## TG 16:0_34:2

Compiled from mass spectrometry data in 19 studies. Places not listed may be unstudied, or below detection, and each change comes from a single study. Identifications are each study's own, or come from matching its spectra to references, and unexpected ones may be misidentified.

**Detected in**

• blood plasma (Homo sapiens) | 4 studies
• liver (Mus musculus) | 2 studies
• blood serum (Bos taurus) | 1 study
• blood serum (Homo sapiens) | 1 study
• umbilical cord blood plasma (Homo sapiens) | 1 study
• MCF-7 cells (Homo sapiens) | 1 study
• T-47D cells (Homo sapiens) | 1 study
• feces (Homo sapiens) | 1 study
• A549 cells (Homo sapiens) | 1 study
• T3M4 cells (Homo sapiens) | 1 study
• bone marrow-derived macrophages (Mus musculus) | 1 study
• liver tumor (Mus musculus) | 1 study
• blood plasma (Mus musculus) | 1 study
• mPDAC1 cells (Mus musculus) | 1 study
• pancreatic cancer cells (Mus musculus) | 1 study
• white adipose tissue (Myotis lucifugus) | 1 study
• liver (Rattus norvegicus) | 1 study

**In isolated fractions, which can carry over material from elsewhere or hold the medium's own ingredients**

• SH-SY5Y cells, endolysosomes (Homo sapiens) | 1 study

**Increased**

• plasma of mice bearing WM3000 human melanoma xenografts; long-chain triglyceride ketogenic diet vs control diet: 1.6× (n=12)
• plasma of mice bearing WM47 human melanoma xenografts; long-chain triglyceride ketogenic diet vs control diet: 2.2× (n=7)
• bone marrow-derived macrophages from male C57BL/6J mice; acetylated LDL preload vs untreated: 52× (n=4)
• bone marrow-derived macrophages from male C57BL/6J mice; TLR2 ligand (48 h) vs untreated: 4.2× (n=4)
• bone marrow-derived macrophages from male C57BL/6J mice; TLR3 ligand (48 h) vs untreated: 18× (n=4)
• bone marrow-derived macrophages from male C57BL/6J mice; TLR4 ligand (48 h) vs untreated: 66× (n=4); this study has 6 more such comparisons
• bone marrow-derived macrophages differentiated in culture from C57BL/6J mice; TLR2 ligand (24 h) vs untreated: 2.1× (n=4)
• bone marrow-derived macrophages differentiated in culture from C57BL/6J mice; TLR7 ligand (24 h) vs untreated: 2× (n=4)
• bone marrow-derived macrophages differentiated in culture from C57BL/6J mice; TLR9 ligand (24 h) vs untreated: 2.2× (n=4)
• bone marrow-derived macrophages differentiated in culture from C57BL/6J mice; TLR2 ligand (48 h) vs untreated: 5.3× (n=4); this study has 4 more such comparisons
• bone marrow-derived macrophages from C57BL/6J mice; TLR2 ligand (48 h) vs untreated, wild type: 6.2× (n=4)
• bone marrow-derived macrophages from C57BL/6J mice; TLR3 ligand (48 h) vs untreated, wild type: 6.6× (n=3)
• bone marrow-derived macrophages from C57BL/6J mice; TLR4 ligand (48 h) vs untreated, wild type: 16× (n=4)
• bone marrow-derived macrophages from C57BL/6J mice; TLR2 ligand (48 h) vs untreated, TRIF knockout: 5.9× (n=4); this study has 2 more such comparisons
• bone marrow-derived macrophages from C57BL/6J mice; TLR2 ligand (48 h) vs untreated: 5.3× (n=4)
• bone marrow-derived macrophages from C57BL/6J mice; TLR3 ligand (48 h) vs untreated: 18× (n=4)
• bone marrow-derived macrophages from C57BL/6J mice; TLR4 ligand (48 h) vs untreated: 19× (n=4)
• bone marrow-derived macrophages from C57BL/6J mice; TLR7 ligand (48 h) vs untreated: 22× (n=4); this study has 2 more such comparisons
• bone marrow-derived macrophages from C57BL/6J mice, wild-type; interferon-beta vs untreated: 1.6× (n=4)
• bone marrow-derived macrophages from C57BL/6J mice, wild-type; interferon-gamma vs untreated: 2× (n=4)
• bone marrow-derived macrophages from C57BL/6J mice, wild-type; TLR3 ligand vs untreated: 4.3× (n=4)
• bone marrow-derived macrophages from C57BL/6J mice, wild-type; TLR4 ligand vs untreated: 6.2× (n=4); this study has 4 more such comparisons
• liver of adult male C57BL/6N mice; high fat diet vs control diet, both PBS injected: 6.5× (n=4)
• human MCF-7 breast cancer cells; giredestrant (1 nM, 7 days) vs DMSO: 1.5× (n=4)
• human MCF-7 breast cancer cells; palbociclib (200 nM, 7 days) vs DMSO: 1.5× (n=4)
• human MCF-7 breast cancer cells; giredestrant plus palbociclib (7 days) vs DMSO: 2.4× (n=4)

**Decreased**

• human T-47D breast cancer cells; giredestrant (1 nM, 7 days) vs DMSO: 1.5× (n=4)
• human T-47D breast cancer cells; giredestrant plus palbociclib (7 days) vs DMSO: 2.3× (n=4)